== Protein abundance in undifferentiated human induced pluripotent stem cells (day 0 of cardiac differentiation) [1-362 of 4354] ==

Human induced pluripotent stem cells were sampled at the start of a cardiomyocyte differentiation time course, before any differentiation cues were given. Whole cells were lysed in a deoxycholate and lauroylsarcosine buffer, digested with Lys-C and trypsin, and measured by data-independent acquisition mass spectrometry.

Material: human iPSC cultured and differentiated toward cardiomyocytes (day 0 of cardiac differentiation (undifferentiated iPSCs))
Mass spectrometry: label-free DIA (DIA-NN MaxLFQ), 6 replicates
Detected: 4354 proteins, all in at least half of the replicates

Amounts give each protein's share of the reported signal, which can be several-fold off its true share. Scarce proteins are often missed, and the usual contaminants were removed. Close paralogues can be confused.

Actin, cytoplasmic 1 (ACTB/ACTG1)  29000 ppm
Histone H4 (H4C1)  28000 ppm
Tubulin alpha-1A chain (TUBA1A)  18000 ppm
Glyceraldehyde-3-phosphate dehydrogenase (GAPDH)  16000 ppm
Heat shock protein HSP 90-beta (HSP90AB1)  14000 ppm
Actin, aortic smooth muscle (ACTA2/ACTG2/ACTA1)  13000 ppm
Tubulin beta-4A chain (TUBB4A/TUBB/TUBB4B/…)  12000 ppm
Tubulin alpha-4A chain (TUBA4A)  11000 ppm
Peptidyl-prolyl cis-trans isomerase A (PPIA)  10000 ppm
Histone H1.4 (H1-4/H1-2)  9400 ppm
Profilin-1 (PFN1)  8800 ppm
Elongation factor 1-alpha 1 (EEF1A1/EEF1A1P5)  8300 ppm
Nucleophosmin (NPM1)  7800 ppm
Histone H2B type 1-K (H2BC12/H2BC12L/H2BC5/…)  6900 ppm, seen in 4 of 6
Tubulin beta chain (TUBB)  6800 ppm
Histone H1.5 (H1-5)  6100 ppm
Heat shock cognate 71 kDa protein (HSPA8)  5100 ppm
Heterogeneous nuclear ribonucleoprotein A1 (HNRNPA1)  4700 ppm
Heterogeneous nuclear ribonucleoproteins A2/B1 (HNRNPA2B1)  4700 ppm
Pyruvate kinase PKM (PKM)  4600 ppm
L-lactate dehydrogenase B chain (LDHB)  4500 ppm
60 kDa heat shock protein, mitochondrial (HSPD1)  4400 ppm
Heterogeneous nuclear ribonucleoprotein K (HNRNPK)  4300 ppm
Cofilin-1 (CFL1)  4100 ppm
10 kDa heat shock protein, mitochondrial (HSPE1)  4000 ppm
Polyubiquitin-B (UBB/UBC/RPS27A/…)  3700 ppm
Peroxiredoxin-1 (PRDX1)  3600 ppm
Heterogeneous nuclear ribonucleoproteins C1/C2 (HNRNPC)  3500 ppm
Small ribosomal subunit protein eS8 (RPS8)  3400 ppm
Small ribosomal subunit protein uS3 (RPS3)  3400 ppm
Nucleolin (NCL)  3300 ppm
Small ribosomal subunit protein eS10 (RPS10)  3300 ppm
Alpha-enolase (ENO1)  3200 ppm
Elongation factor 2 (EEF2)  3200 ppm
Small ribosomal subunit protein uS4 (RPS9)  3200 ppm
Macrophage migration inhibitory factor (MIF)  3100 ppm
Large ribosomal subunit protein uL15 (RPL27A)  3100 ppm
Protein SET (SET)  3000 ppm
GTP-binding nuclear protein Ran (RAN)  3000 ppm
Endoplasmin (HSP90B1)  3000 ppm
14-3-3 protein zeta/delta (YWHAZ)  2900 ppm
Large ribosomal subunit protein P2 (RPLP2)  2900 ppm
Tubulin beta-2A chain (TUBB2A/TUBB2B)  2900 ppm
Peroxiredoxin-6 (PRDX6)  2900 ppm
Large ribosomal subunit protein eL6 (RPL6)  2800 ppm
Tropomyosin alpha-3 chain (TPM3/TPM2/TPM1/…)  2800 ppm
Large ribosomal subunit protein uL4 (RPL4)  2800 ppm
Small ribosomal subunit protein eS19 (RPS19)  2700 ppm
Prothymosin alpha (PTMA)  2700 ppm, seen in 5 of 6
Small ribosomal subunit protein uS2 (RPSA)  2600 ppm
Histone H2A type 1-B/E (H2AC4/H2AC11/H2AC7/…)  2600 ppm
Small ribosomal subunit protein uS11 (RPS14)  2600 ppm
Glutathione S-transferase P (GSTP1)  2500 ppm
Heat shock protein HSP 90-alpha (HSP90AA1)  2500 ppm
Small ribosomal subunit protein uS15 (RPS13)  2400 ppm
Small ribosomal subunit protein uS13 (RPS18)  2400 ppm
Heterogeneous nuclear ribonucleoprotein U (HNRNPU)  2300 ppm
Phosphoglycerate mutase 1 (PGAM1)  2300 ppm
Small ribosomal subunit protein eS7 (RPS7)  2300 ppm
Protein lin-28 homolog A (LIN28A)  2300 ppm
Protein disulfide-isomerase A3 (PDIA3)  2300 ppm
Fructose-bisphosphate aldolase A (ALDOA)  2300 ppm
Large ribosomal subunit protein eL13 (RPL13)  2200 ppm
Large ribosomal subunit protein eL8 (RPL7A)  2200 ppm
Large ribosomal subunit protein eL18 (RPL18)  2200 ppm
Peroxiredoxin-2 (PRDX2)  2200 ppm
Small ribosomal subunit protein RACK1 (RACK1)  2100 ppm
Nascent polypeptide-associated complex subunit alpha, muscle-specific form (NACA)  2100 ppm
Small ribosomal subunit protein eS6 (RPS6)  2100 ppm
Stathmin (STMN1)  2100 ppm
Thioredoxin (TXN)  2100 ppm
Phosphoglycerate mutase 2 (PGAM2/PGAM1)  2100 ppm
Transketolase (TKT)  2000 ppm
High mobility group protein B1 (HMGB1)  2000 ppm
Histone H2A.Z (H2AZ1/H2AZ2)  2000 ppm
Phosphoglycerate kinase 1 (PGK1)  2000 ppm
Small ribosomal subunit protein uS9 (RPS16)  2000 ppm
Ubiquitin carboxyl-terminal hydrolase isozyme L1 (UCHL1)  2000 ppm
Malate dehydrogenase, cytoplasmic (MDH1)  2000 ppm
Heterogeneous nuclear ribonucleoprotein D0 (HNRNPD)  1900 ppm
Ras-related protein Rab-35 (RAB35)  1900 ppm
Small ribosomal subunit protein uS12 (RPS23)  1900 ppm
Protein disulfide-isomerase A6 (PDIA6)  1900 ppm
Small nuclear ribonucleoprotein E (SNRPE)  1900 ppm
Poly(rC)-binding protein 1 (PCBP1)  1900 ppm
Eukaryotic initiation factor 4A-I (EIF4A1)  1800 ppm
Triosephosphate isomerase (TPI1)  1800 ppm
X-ray repair cross-complementing protein 6 (XRCC6)  1800 ppm
Polyadenylate-binding protein 1 (PABPC1/PABPC3)  1700 ppm
Endoplasmic reticulum chaperone BiP (HSPA5)  1700 ppm
Importin subunit alpha-1 (KPNA2)  1700 ppm
Large ribosomal subunit protein eL22 (RPL22)  1700 ppm
Small ribosomal subunit protein eS24 (RPS24)  1700 ppm
Large ribosomal subunit protein uL30 (RPL7)  1700 ppm
Heterogeneous nuclear ribonucleoprotein M (HNRNPM)  1600 ppm
Malate dehydrogenase, mitochondrial (MDH2)  1600 ppm
Calreticulin (CALR)  1600 ppm
Serine/arginine-rich splicing factor 3 (SRSF3)  1600 ppm
Transcription intermediary factor 1-beta (TRIM28)  1600 ppm
14-3-3 protein epsilon (YWHAE)  1600 ppm
Serpin H1 (SERPINH1)  1600 ppm
Insulin-like growth factor 2 mRNA-binding protein 1 (IGF2BP1)  1600 ppm
Heat shock-related 70 kDa protein 2 (HSPA2)  1600 ppm
Rab GDP dissociation inhibitor beta (GDI2)  1500 ppm
T-complex protein 1 subunit theta (CCT8)  1500 ppm
Fatty acid synthase (FASN)  1500 ppm
Nucleosome assembly protein 1-like 1 (NAP1L1)  1500 ppm
ATP-dependent RNA helicase DDX39A (DDX39A/DDX39B)  1500 ppm
Nuclear autoantigenic sperm protein (NASP)  1500 ppm
Large ribosomal subunit protein uL10 (RPLP0)  1500 ppm
Small ribosomal subunit protein eS25 (RPS25)  1500 ppm
ATP synthase F(1) complex subunit alpha, mitochondrial (ATP5F1A)  1500 ppm
Poly(rC)-binding protein 2 (PCBP2)  1500 ppm
Small ribosomal subunit protein eS28 (RPS28)  1500 ppm
Large ribosomal subunit protein uL14 (RPL23)  1500 ppm
Large ribosomal subunit protein uL11 (RPL12)  1500 ppm
Stress-70 protein, mitochondrial (HSPA9)  1500 ppm
Heterogeneous nuclear ribonucleoprotein A3 (HNRNPA3)  1400 ppm
High mobility group protein B3 (HMGB3)  1400 ppm
ATP synthase F(1) complex subunit beta, mitochondrial (ATP5F1B)  1400 ppm
Elongation factor 1-gamma (EEF1G)  1400 ppm
Small ribosomal subunit protein uS8 (RPS15A)  1400 ppm
Large ribosomal subunit protein eL15 (RPL15)  1400 ppm
Large ribosomal subunit protein eL31 (RPL31)  1400 ppm
High mobility group protein HMG-I/HMG-Y (HMGA1)  1300 ppm
Activated RNA polymerase II transcriptional coactivator p15 (SUB1)  1300 ppm
Adenosylhomocysteinase (AHCY)  1300 ppm
T-complex protein 1 subunit delta (CCT4)  1300 ppm
Serine/threonine-protein phosphatase 5 (PPP5C)  1300 ppm
D-3-phosphoglycerate dehydrogenase (PHGDH)  1300 ppm
UTP--glucose-1-phosphate uridylyltransferase (UGP2)  1300 ppm
Transitional endoplasmic reticulum ATPase (VCP)  1300 ppm
Matrin-3 (MATR3)  1300 ppm
Parkinson disease protein 7 (PARK7)  1300 ppm
Nucleoside diphosphate kinase A (NME1/NME2)  1300 ppm
Small ribosomal subunit protein uS5 (RPS2)  1300 ppm
RNA-binding motif protein, X chromosome (RBMX)  1300 ppm
Heat shock 70 kDa protein 4 (HSPA4)  1300 ppm
Large ribosomal subunit protein uL5 (RPL11)  1300 ppm
ADP-ribosylation factor 4 (ARF4/ARF5)  1300 ppm
Large ribosomal subunit protein eL27 (RPL27)  1300 ppm
Large ribosomal subunit protein eL24 (RPL24)  1300 ppm
Non-POU domain-containing octamer-binding protein (NONO)  1200 ppm
Basigin (BSG)  1200 ppm
Phosphatidylethanolamine-binding protein 1 (PEBP1)  1200 ppm
Polypyrimidine tract-binding protein 1 (PTBP1)  1200 ppm
Large ribosomal subunit protein uL6 (RPL9)  1200 ppm
Large ribosomal subunit protein uL13 (RPL13A)  1200 ppm
Large ribosomal subunit protein uL22 (RPL17)  1200 ppm
Bifunctional phosphoribosylaminoimidazole carboxylase/phosphoribosylaminoimidazole succinocarboxamide synthetase (PAICS)  1200 ppm
Large ribosomal subunit protein uL18 (RPL5)  1200 ppm
Phosphoserine aminotransferase (PSAT1)  1200 ppm
Small nuclear ribonucleoprotein Sm D3 (SNRPD3)  1200 ppm
Superoxide dismutase [Cu-Zn] (SOD1)  1200 ppm
Poly [ADP-ribose] polymerase 1 (PARP1)  1200 ppm
Protein RCC2 (RCC2)  1200 ppm
Large ribosomal subunit protein uL24 (RPL26)  1200 ppm
Peptidyl-prolyl cis-trans isomerase B (PPIB)  1200 ppm
Filamin-A (FLNA)  1200 ppm
Complement component 1 Q subcomponent-binding protein, mitochondrial (C1QBP)  1200 ppm
RNA-binding protein FUS (FUS)  1200 ppm
Large ribosomal subunit protein eL32 (RPL32)  1200 ppm
Tropomyosin alpha-1 chain (TPM1)  1100 ppm
Large ribosomal subunit protein eL14 (RPL14)  1100 ppm, seen in 3 of 6
Clathrin heavy chain 1 (CLTC)  1100 ppm
X-ray repair cross-complementing protein 5 (XRCC5)  1100 ppm
Annexin A5 (ANXA5)  1100 ppm
Large ribosomal subunit protein uL23 (RPL23A)  1100 ppm
Creatine kinase B-type (CKB)  1100 ppm
Keratin, type II cytoskeletal 8 (KRT8)  1100 ppm
Calmodulin-1 (CALM1/CALM2/CALM3)  1100 ppm
Lactoylglutathione lyase (GLO1)  1100 ppm
Stress-induced-phosphoprotein 1 (STIP1)  1100 ppm
KH domain-containing, RNA-binding, signal transduction-associated protein 1 (KHDRBS1)  1100 ppm
Keratin, type I cytoskeletal 18 (KRT18)  1100 ppm
ATP-dependent RNA helicase A (DHX9)  1100 ppm
Vinculin (VCL)  1000 ppm
Ubiquitin-like modifier-activating enzyme 1 (UBA1)  1000 ppm
L-lactate dehydrogenase A chain (LDHA)  1000 ppm
Elongation factor 1-beta (EEF1B2)  1000 ppm
Isocitrate dehydrogenase [NADP] cytoplasmic (IDH1)  1000 ppm
Prohibitin-2 (PHB2)  1000 ppm
Large ribosomal subunit protein eL30 (RPL30)  1000 ppm
Importin-5 (IPO5)  1000 ppm
Myosin light polypeptide 6 (MYL6)  1000 ppm
Importin subunit beta-1 (KPNB1)  1000 ppm
Adenylyl cyclase-associated protein 1 (CAP1)  1000 ppm
Chloride intracellular channel protein 1 (CLIC1)  1000 ppm
Tubulin alpha chain-like 3 (TUBAL3/TUBA4A)  1000 ppm
Heterogeneous nuclear ribonucleoprotein D-like (HNRNPDL)  1000 ppm
Ubiquitin-conjugating enzyme E2 N (UBE2N)  1000 ppm
Exportin-2 (CSE1L)  1000 ppm
Heterogeneous nuclear ribonucleoprotein A/B (HNRNPAB)  1000 ppm, seen in 5 of 6
ADP/ATP translocase 2 (SLC25A5)  990 ppm
Membrane-associated progesterone receptor component 1 (PGRMC1)  990 ppm
T-complex protein 1 subunit gamma (CCT3)  990 ppm
Podocalyxin (PODXL)  990 ppm
Thioredoxin-dependent peroxide reductase, mitochondrial (PRDX3)  990 ppm
Prohibitin 1 (PHB1)  980 ppm
Y-box-binding protein 1 (YBX1)  960 ppm
F-actin-capping protein subunit beta (CAPZB)  960 ppm
T-complex protein 1 subunit alpha (TCP1)  950 ppm
Serine/arginine-rich splicing factor 1 (SRSF1)  950 ppm
Interleukin enhancer-binding factor 3 (ILF3)  940 ppm
Putative small nuclear ribonucleoprotein G-like protein 15 (SNRPGP15/SNRPG)  930 ppm
Bifunctional purine biosynthesis protein ATIC (ATIC)  930 ppm
6-phosphogluconate dehydrogenase, decarboxylating (PGD)  920 ppm
Heterogeneous nuclear ribonucleoprotein L (HNRNPL)  910 ppm
Lupus La protein (SSB)  910 ppm
Histone H2AX (H2AX)  910 ppm
Myosin-9 (MYH9)  890 ppm
Hsc70-interacting protein (ST13)  880 ppm
MARCKS-related protein (MARCKSL1)  880 ppm, seen in 5 of 6
Small ribosomal subunit protein eS1 (RPS3A)  870 ppm
LINE-1 type transposase domain-containing protein 1 (L1TD1)  870 ppm
Heterogeneous nuclear ribonucleoprotein Q (SYNCRIP)  870 ppm
Small ribosomal subunit protein eS12 (RPS12)  870 ppm
Nucleoside diphosphate kinase B (NME2)  860 ppm
Serine/threonine-protein phosphatase 2A 65 kDa regulatory subunit A alpha isoform (PPP2R1A)  860 ppm
Large ribosomal subunit protein eL28 (RPL28)  850 ppm
Small ribosomal subunit protein eS17 (RPS17)  850 ppm
Calnexin (CANX)  850 ppm
DNA replication licensing factor MCM5 (MCM5)  850 ppm
Heterogeneous nuclear ribonucleoprotein A0 (HNRNPA0)  850 ppm
Barrier-to-autointegration factor (BANF1)  840 ppm
Non-selective voltage-gated ion channel VDAC3 (VDAC3)  840 ppm
ADP-ribosylation factor 3 (ARF3/ARF1)  830 ppm
Heat shock 70 kDa protein 1A (HSPA1A/HSPA1B)  820 ppm
Protein arginine N-methyltransferase 1 (PRMT1)  810 ppm
WD repeat-containing protein 1 (WDR1)  810 ppm
Heterogeneous nuclear ribonucleoprotein H (HNRNPH1)  810 ppm
Guanine nucleotide-binding protein subunit alpha-13 (GNA13)  810 ppm
Proteasome subunit beta type-2 (PSMB2)  810 ppm
Splicing factor, proline- and glutamine-rich (SFPQ)  810 ppm
Interleukin enhancer-binding factor 2 (ILF2)  800 ppm
C-1-tetrahydrofolate synthase, cytoplasmic (MTHFD1)  800 ppm
Inosine-5'-monophosphate dehydrogenase 2 (IMPDH2)  800 ppm
Transaldolase (TALDO1)  800 ppm
Small ribosomal subunit protein uS17 (RPS11)  790 ppm, seen in 5 of 6
Apolipoprotein E (APOE)  790 ppm
Small ribosomal subunit protein eS4, X isoform (RPS4X)  780 ppm
Ran-specific GTPase-activating protein (RANBP1)  780 ppm
Aspartate aminotransferase, mitochondrial (GOT2)  780 ppm
Large ribosomal subunit protein eL33 (RPL35A)  770 ppm
ADP/ATP translocase 3 (SLC25A6)  760 ppm
Non-selective voltage-gated ion channel VDAC2 (VDAC2)  760 ppm
High mobility group protein B2 (HMGB2)  760 ppm
Fascin (FSCN1)  760 ppm
Ezrin (EZR)  760 ppm
Peptidyl-prolyl cis-trans isomerase FKBP4 (FKBP4)  760 ppm
S-phase kinase-associated protein 1 (SKP1)  750 ppm
Reticulon-4 (RTN4)  750 ppm
Eukaryotic translation initiation factor 4H (EIF4H)  750 ppm
Acidic leucine-rich nuclear phosphoprotein 32 family member A (ANP32A)  750 ppm
Small ubiquitin-related modifier 2 (SUMO2)  750 ppm, seen in 4 of 6
Large ribosomal subunit protein uL16 (RPL10)  740 ppm
Claudin-6 (CLDN6)  730 ppm
SERPINE1 mRNA-binding protein 1 (SERBP1)  730 ppm
Small nuclear ribonucleoprotein Sm D2 (SNRPD2)  730 ppm
Serine/threonine-protein phosphatase 2A catalytic subunit beta isoform (PPP2CB/PPP2CA)  720 ppm
Acetyl-CoA acetyltransferase, cytosolic (ACAT2)  720 ppm
Leucine-rich PPR motif-containing protein, mitochondrial (LRPPRC)  720 ppm
T-complex protein 1 subunit beta (CCT2)  720 ppm
Amino acid transporter heavy chain SLC3A2 (SLC3A2)  710 ppm
Myosin regulatory light polypeptide 9 (MYL9)  710 ppm
Insulin-like growth factor 2 mRNA-binding protein 3 (IGF2BP3)  710 ppm
DNA repair nuclease/redox regulator APEX1 (APEX1)  700 ppm
Dihydropyrimidinase-related protein 2 (DPYSL2)  690 ppm
Acyl-CoA-binding protein (DBI)  690 ppm
Cytosolic acyl coenzyme A thioester hydrolase (ACOT7)  690 ppm
Signal recognition particle 14 kDa protein (SRP14)  690 ppm
Solute carrier family 2, facilitated glucose transporter member 3 (SLC2A3)  690 ppm
Spliceosome RNA helicase DDX39B (DDX39B)  690 ppm
Ras-related protein Rab-11A (RAB11A/RAB11B)  690 ppm
SUMO-conjugating enzyme UBC9 (UBE2I)  690 ppm
Large ribosomal subunit protein eL38 (RPL38)  690 ppm
Myristoylated alanine-rich C-kinase substrate (MARCKS)  670 ppm
T-complex protein 1 subunit eta (CCT7)  670 ppm
T-complex protein 1 subunit zeta (CCT6A)  670 ppm
Far upstream element-binding protein 2 (KHSRP)  670 ppm
RNA-binding protein EWS (EWSR1)  670 ppm
Peptidyl-prolyl cis-trans isomerase FKBP1A (FKBP1A)  670 ppm
Dihydropyrimidinase-related protein 3 (DPYSL3)  660 ppm
Carbonyl reductase [NADPH] 1 (CBR1)  660 ppm
Non-selective voltage-gated ion channel VDAC1 (VDAC1)  660 ppm
Far upstream element-binding protein 1 (FUBP1)  660 ppm
Ras GTPase-activating protein-binding protein 1 (G3BP1)  660 ppm
Aldo-keto reductase family 1 member A1 (AKR1A1)  660 ppm
Microsomal glutathione S-transferase 1 (MGST1)  660 ppm
Eukaryotic translation initiation factor 5A-1 (EIF5A)  650 ppm
Cytosolic non-specific dipeptidase (CNDP2)  650 ppm
14-3-3 protein theta (YWHAQ)  650 ppm
Proteasome subunit alpha type-7 (PSMA7)  650 ppm
Thy-1 membrane glycoprotein (THY1)  650 ppm
Threonine--tRNA ligase 1, cytoplasmic (TARS1)  640 ppm
ATP synthase F(0) complex subunit g, mitochondrial (ATP5MG)  640 ppm
Alpha-actinin-1 (ACTN1)  640 ppm
Protein disulfide-isomerase A4 (PDIA4)  640 ppm
Ubiquitin-like protein NEDD8 (NEDD8)  640 ppm
Adenine phosphoribosyltransferase (APRT)  630 ppm
Hypoxia up-regulated protein 1 (HYOU1)  630 ppm
Neutral alpha-glucosidase AB (GANAB)  630 ppm
14-3-3 protein beta/alpha (YWHAB)  620 ppm
Laminin subunit beta-1 (LAMB1)  620 ppm
T-complex protein 1 subunit epsilon (CCT5)  620 ppm
Drebrin (DBN1)  610 ppm
Probable ATP-dependent RNA helicase DDX5 (DDX5)  610 ppm
Small nuclear ribonucleoprotein Sm D1 (SNRPD1)  610 ppm
ATP synthase peripheral stalk subunit OSCP, mitochondrial (ATP5PO)  610 ppm
ATP-citrate synthase (ACLY)  600 ppm
LIM and SH3 domain protein 1 (LASP1)  600 ppm
Heterogeneous nuclear ribonucleoprotein H3 (HNRNPH3)  600 ppm
Calcyclin-binding protein (CACYBP)  600 ppm
PC4 and SFRS1-interacting protein (PSIP1)  600 ppm
14-3-3 protein gamma (YWHAG)  600 ppm
Protein CutA (CUTA)  600 ppm
Solute carrier family 2, facilitated glucose transporter member 1 (SLC2A1)  600 ppm
Serine/arginine-rich splicing factor 7 (SRSF7)  600 ppm
Solute carrier family 25 member 3 (SLC25A3)  600 ppm
Hydroxymethylglutaryl-CoA synthase, cytoplasmic (HMGCS1)  600 ppm
Cathepsin D (CTSD)  600 ppm
Ubiquitin-conjugating enzyme E2 K (UBE2K)  600 ppm
Multifunctional protein CAD (CAD)  590 ppm
Staphylococcal nuclease domain-containing protein 1 (SND1)  590 ppm
Proteasome subunit beta type-1 (PSMB1)  590 ppm
Leucine-rich repeat-containing protein 59 (LRRC59)  590 ppm
Selenide, water dikinase 1 (SEPHS1)  580 ppm
Ubiquitin-conjugating enzyme E2 L3 (UBE2L3)  580 ppm
Cytochrome c oxidase subunit 4 isoform 1, mitochondrial (COX4I1)  580 ppm
14-3-3 protein eta (YWHAH)  580 ppm
Myosin regulatory light chain 12B (MYL12B/MYL12A)  580 ppm
Probable ATP-dependent RNA helicase DDX6 (DDX6)  580 ppm
Heat shock protein 75 kDa, mitochondrial (TRAP1)  580 ppm
ADP-ribosylation factor 5 (ARF5)  580 ppm
Lamin-B1 (LMNB1)  580 ppm
Small ribosomal subunit protein eS27 (RPS27/RPS27L)  570 ppm
Protein disulfide-isomerase (P4HB)  570 ppm
ATP-dependent RNA helicase DDX3X (DDX3X)  570 ppm
Proteasome subunit alpha type-1 (PSMA1)  570 ppm
Proteasome subunit alpha type-4 (PSMA4)  570 ppm
Large ribosomal subunit protein uL3 (RPL3)  560 ppm
Small nuclear ribonucleoprotein-associated proteins B and B' (SNRPB)  560 ppm
Heterogeneous nuclear ribonucleoprotein R (HNRNPR)  560 ppm
Probable ATP-dependent RNA helicase DDX17 (DDX17)  550 ppm
Elongation factor 1-delta (EEF1D)  550 ppm
Eukaryotic translation initiation factor 3 subunit B (EIF3B)  550 ppm
Alpha-actinin-4 (ACTN4)  550 ppm
RuvB-like 1 (RUVBL1)  550 ppm
Delta(24)-sterol reductase (DHCR24)  550 ppm
Small ribosomal subunit protein eS21 (RPS21)  540 ppm
ATP-dependent RNA helicase DHX15 (DHX15)  540 ppm
Alpha-aminoadipic semialdehyde synthase, mitochondrial (AASS)  540 ppm
Nucleolar RNA helicase 2 (DDX21)  530 ppm
Rho GDP-dissociation inhibitor 1 (ARHGDIA)  530 ppm
Methionine--tRNA ligase, cytoplasmic (MARS1)  530 ppm
Nuclear migration protein nudC (NUDC)  530 ppm
DNA replication licensing factor MCM6 (MCM6)  530 ppm
Eukaryotic translation initiation factor 3 subunit C (EIF3C)  520 ppm
Microtubule-associated protein 4 (MAP4)  520 ppm
Histone H3-7 (H3-7)  520 ppm
Guanine nucleotide-binding protein G(I)/G(S)/G(T) subunit beta-2 (GNB2)  520 ppm
Asparagine--tRNA ligase, cytoplasmic (NARS1)  510 ppm

Cytoskeletal proteins (actins, tubulins, profilin, cofilin), histones, chaperones, hnRNPs and ribosomal proteins dominate, as expected for rapidly dividing cells. Glycolytic enzymes such as GAPDH, PKM, LDHB and enolase rank high, consistent with the glycolytic metabolism of pluripotent cells. Several actin and tubulin entries are groups of closely related isoforms that share peptides, so individual isoform assignments are uncertain.